# Danio rerio NADH dehydrogenase [ubiquinone] flavoprotein 1, mitochondrial (ndufv1)

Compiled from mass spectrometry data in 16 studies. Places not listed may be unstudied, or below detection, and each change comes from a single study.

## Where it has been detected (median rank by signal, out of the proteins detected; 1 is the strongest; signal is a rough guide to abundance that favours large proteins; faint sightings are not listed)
ventricle  rank 200 of 5000 (1 study)
atrium  rank 250 of 5300 (1 study)
liver  rank 550 of 5200 (1 study)
sperm  rank 560 of 4700 (1 study)
heart  rank 300 of 1200 (1 study)
heart atrium  rank 320 of 830 (1 study)
tectum and habenula  rank 330 of 720 (1 study)
eye  rank 670 of 2700 (1 study)
embryo  rank 730 of 2700 (2 studies, 690 to 770)
medulla oblongata  rank 350 of 580 (1 study)
heart ventricle  rank 300 of 440 (1 study)
larva  rank 540 of 1300 (1 study)
gastrointestinal tract  rank 650 of 1700 (1 study)
telencephalon  rank 420 of 700 (1 study)
larval trunk  rank 1300 of 5700 (1 study)
PAC2 cells  rank 1400 of 6400 (1 study)
endothelial cells  rank 1100 of 2000 (1 study)

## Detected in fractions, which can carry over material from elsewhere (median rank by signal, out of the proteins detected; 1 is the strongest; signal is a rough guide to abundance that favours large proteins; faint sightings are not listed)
skeletal muscle, mitochondria  rank 130 of 1100 (1 study)
retina photoreceptors, outer segments  rank 190 of 1000 (1 study)

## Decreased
bbs1 knockout vs wild type [whole eyes of adult zebrafish]: 1.6x (n=4)